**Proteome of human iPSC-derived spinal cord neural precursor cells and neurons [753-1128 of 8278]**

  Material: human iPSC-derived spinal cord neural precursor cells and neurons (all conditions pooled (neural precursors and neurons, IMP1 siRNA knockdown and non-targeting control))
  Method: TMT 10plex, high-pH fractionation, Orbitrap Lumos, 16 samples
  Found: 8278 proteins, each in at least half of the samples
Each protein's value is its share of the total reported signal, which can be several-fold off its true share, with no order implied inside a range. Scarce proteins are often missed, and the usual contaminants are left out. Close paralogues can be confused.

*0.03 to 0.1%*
symbol	protein_id
ACADVL	P49748
APP	P05067
CHCHD3	Q9NX63
DPP3	Q9NY33
EEF1A2	Q05639
FXR1	P51114
IRGQ	Q8WZA9
KHDRBS1	Q07666
PFKL	P17858
RPL23A	P62750
RPL8	P62917
SCG2	P13521
TRIM2	Q9C040
ZC2HC1A	Q96GY0

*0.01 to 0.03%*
gene	accession
AASS	Q9UDR5
ABCE1	P61221
ACAD9	Q9H845
ACAT2	Q9BWD1
ACOT7	O00154
ACSL3	O95573
AGPS	O00116
AHSA1	O95433
AIFM1	O95831
AK1	P00568
AKAP8L	Q9ULX6
AKR1A1	P14550
ALCAM	Q13740
ALDH18A1	P54886
ALDH4A1	P30038
ALDH5A1	P51649
ALDH6A1	Q02252
ANP32A	P39687
AP1B1	Q10567
AP1G1	O43747
AP1M1	Q9BXS5
AP2A2	O94973
APEH	P13798
ARFGEF1	Q9Y6D6
ARHGEF2	Q92974
ARID1B	Q8NFD5
ASCC3	Q8N3C0
ATF7IP	Q6VMQ6
ATP13A1	Q9HD20
ATP2B1	P20020
ATP6V1E1	P36543
ATP9A	O75110
ATXN10	Q9UBB4
BLMH	Q13867
BRD3	Q15059
BTAF1	O14981
BZW2	Q9Y6E2
C1QBP	Q07021
CACNA2D1	P54289
CACYBP	Q9HB71
CAMSAP1	Q5T5Y3
CAMSAP2	Q08AD1
CBX3	Q13185
CDC42	P60953
CDKN2AIP	Q9NXV6
CELSR2	Q9HCU4
CENPV	Q7Z7K6
CHD2	O14647
CHD3	Q12873
CHD7	Q9P2D1
CHERP	Q8IWX8
CIAPIN1	Q6FI81
CIRBP	Q14011
CLIC4	Q9Y696
CLIP1	P30622
CLTA	P09496
CNN3	Q15417
COPG1	Q9Y678
COPS4	Q9BT78
CORO1A	P31146
CPSF6	Q16630
CPT2	P23786
CSTF3	Q12996
CTNNBL1	Q8WYA6
CTPS1	P17812
CTR9	Q6PD62
CTSD	P07339
CUL2	Q13617
CYB5R3	P00387
CYCS	P99999
CYFIP2	Q96F07
DCC	P43146
DCLK2	Q8N568
DDAH2	O95865
DDOST	P39656
DDX18	Q9NVP1
DDX21	Q9NR30
DDX39B	Q13838
DECR1	Q16698
DHX29	Q7Z478
DIAPH1	O60610
DICER1	Q9UPY3
DKC1	O60832
DLAT	P10515
DLG5	Q8TDM6
DLGAP4	Q9Y2H0
DLST	P36957
DMXL2	Q8TDJ6
DNAJA2	O60884
DNAJB11	Q9UBS4
DNAJC7	Q99615
DNAJC8	O75937
DNMT3A	Q9Y6K1
DYNC2H1	Q8NCM8
EEF1B2	P24534
EEF1D	P29692
EHD1	Q9H4M9
EIF2S1	P05198
EIF2S3	P41091
EIF3D	O15371
EIF3E	P60228
EIF3H	O15372
EIF3J	O75822
EIF4A1	P60842
ELAVL1	Q15717
ELAVL3	Q14576
EMC1	Q8N766
EP400	Q96L91
EPHB2	P29323
ERAP1	Q9NZ08
ERC1	Q8IUD2
ERO1A	Q96HE7
ESYT1	Q9BSJ8
ETF1	P62495
ETFA	P13804
ETFB	P38117
EXOC1	Q9NV70
EXOC2	Q96KP1
EXOC4	Q96A65
EXOC5	O00471
EXOC8	Q8IYI6
EXOSC10	Q01780
FABP5	Q01469
FBL	P22087
FKBP10	Q96AY3
FKBP3	Q00688
FLOT2	Q14254
FMNL2	Q96PY5
FNDC3A	Q9Y2H6
G6PD	P11413
GAA	P10253
GBF1	Q92538
GEMIN5	Q8TEQ6
GFM1	Q96RP9
GGH	Q92820
GLYR1	Q49A26
GNAI2	P04899
GOLGA3	Q08378
GOT1	P17174
GPC2	Q8N158
GPD2	P43304
GPSM1	Q86YR5
GTF3C4	Q9UKN8
HADH	Q16836
HARS1	P12081
HDGFL3	Q9Y3E1
HEATR1	Q9H583
HGS	O14964
HIP1R	O75146
HK2	P52789
HM13	Q8TCT9
HMGA1	P17096
HNRNPH2	P55795
HSD17B12	Q53GQ0
HSDL2	Q6YN16
HTT	P42858
IGSF3	O75054
IMPDH2	P12268
IST1	P53990
ITGAV	P06756
KDM5B	Q9UGL1
KIF1A	Q12756
KLC2	Q9H0B6
KMT2A	Q03164
KRT18	P05783
LAMC1	P11047
LASP1	Q14847
LIMA1	Q9UHB6
LIMCH1	Q9UPQ0
LRP2	P98164
LRRC40	Q9H9A6
LSAMP	Q13449
LTA4H	P09960
LUC7L3	O95232
MAGOH	P61326
MAP7D1	Q3KQU3
MAT2A	P31153
MCM2	P49736
MCM3	P25205
MCM4	P33991
MCM5	P33992
MCM6	Q14566
MCM7	P33993
MDC1	Q14676
MDN1	Q9NU22
ME2	P23368
MECP2	P51608
MICAL1	Q8TDZ2
MKI67	P46013
MLEC	Q14165
MMUT	P22033
MPRIP	Q6WCQ1
MTA1	Q13330
MTA2	O94776
MTCL2	O94964
NAP1L4	Q99733
NAT10	Q9H0A0
NCOA5	Q9HCD5
NDUFA9	Q16795
NDUFV1	P49821
NEDD4L	Q96PU5
NEMF	O60524
NF1	P21359
NFASC	O94856
NLN	Q9BYT8
NOVA1	P51513
NPLOC4	Q8TAT6
NRCAM	Q92823
NSDHL	Q15738
NSFL1C	Q9UNZ2
NSUN2	Q08J23
NUP107	P57740
NUP160	Q12769
NUP50	Q9UKX7
NXF1	Q9UBU9
OGT	O15294
OSBP	P22059
P4HA1	P13674
PABPC1	P11940
PABPC4	Q13310
PACS1	Q6VY07
PAFAH1B3	Q15102
PAK2	Q13177
PCBP1	Q15365
PCCA	P05165
PCYOX1	Q9UHG3
PDAP1	Q13442
PDHB	P11177
PGM2L1	Q6PCE3
PHF2	O75151
PHYHIPL	Q96FC7
PITRM1	Q5JRX3
PLXNA1	Q9UIW2
PLXNB1	O43157
PPFIA3	O75145
PPID	Q08752
PPP6R3	Q5H9R7
PRDX5	P30044
PREX1	Q8TCU6
PRMT1	Q99873
PRMT5	O14744
PRPF31	Q8WWY3
PRRC2A	P48634
PSMA3	P25788
PSMA6	P60900
PSMA7	O14818
PSME1	Q06323
PTBP2	Q9UKA9
PTK7	Q13308
PTPN1	P18031
PTPN11	Q06124
PTPN23	Q9H3S7
PTPRZ1	P23471
RAB14	P61106
RAB3GAP2	Q9H2M9
RAD21	O60216
RANBP1	P43487
RANGAP1	P46060
RAP1GDS1	P52306
RBM10	P98175
RBM12	Q9NTZ6
RBM28	Q9NW13
RBM39	Q14498
RBP1	P09455
RECQL	P46063
RNF20	Q5VTR2
RNF40	O75150
RNH1	P13489
ROBO2	Q9HCK4
RPL10	P27635
RPL10A	P62906
RPL11	P62913
RPL12	P30050
RPL13	P26373
RPL13A	P40429
RPL18	Q07020
RPL18A	Q02543
RPL23	P62829
RPL9	P32969
RPLP0	P05388
RPS10	P46783
RPS15A	P62244
RPS18	P62269
RPS4X	P62701
RPS8	P62241
RTF1	Q92541
SARNP	P82979
SBF1	O95248
SCARB2	Q14108
SCP2	P22307
SEC63	Q9UGP8
SET	Q01105
SF1	Q15637
SFXN1	Q9H9B4
SGPL1	O95470
SGTA	O43765
SH3BP4	Q9P0V3
SHTN1	A0MZ66
SIN3A	Q96ST3
SLC25A11	Q02978
SLC25A13	Q9UJS0
SMARCA1	P28370
SMARCAD1	Q9H4L7
SMARCE1	Q969G3
SMC4	Q9NTJ3
SMS	P52788
SNW1	Q13573
SNX6	Q9UNH7
SOD2	P04179
SPECC1L	Q69YQ0
SPEN	Q96T58
SRP14	P37108
SRRM1	Q8IYB3
SRSF4	Q08170
SRSF7	Q16629
SRSF9	Q13242
STAU1	O95793
STAU2	Q9NUL3
STRAP	Q9Y3F4
STT3A	P46977
STT3B	Q8TCJ2
STX1B	P61266
SUB1	P53999
SUGT1	Q9Y2Z0
SUN2	Q9UH99
SYNJ1	O43426
SYT1	P21579
TAGLN2	P37802
TARDBP	Q13148
TBCA	O75347
TBCD	Q9BTW9
TEX10	Q9NXF1
TFIP11	Q9UBB9
THOP1	P52888
TIMM44	O43615
TJP1	Q07157
TOP2A	P11388
TOR1AIP1	Q5JTV8
TTC28	Q96AY4
TUBB2B	Q9BVA1
TXN	P10599
TXNL1	O43396
TXNRD1	Q16881
U2AF2	P26368
UBE2M	P61081
UBE2O	Q9C0C9
USP10	Q14694
USP9X	Q93008
VAC14	Q08AM6
VANGL2	Q9ULK5
VAPA	Q9P0L0
VAPB	O95292
VAT1	Q99536
VBP1	P61758
VIRMA	Q69YN4
WBP11	Q9Y2W2
WDR47	O94967
XPNPEP1	Q9NQW7
XPOT	O43592
YWHAB	P31946
ZMYM3	Q14202
ZNF532	Q9HCE3